# PA 42:1

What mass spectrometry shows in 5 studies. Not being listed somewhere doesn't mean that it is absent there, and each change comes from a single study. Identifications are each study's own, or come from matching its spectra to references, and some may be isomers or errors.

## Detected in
  sciatic nerve (Mus musculus): 3 studies
  kidney (Mus musculus): 1 study
  retina (Mus musculus): 1 study
  blood plasma (Mus musculus): 1 study
  dorsal root ganglion (Mus musculus): 1 study
  liver (Mus musculus): 1 study
  Neuro2A cells (Mus musculus): 1 study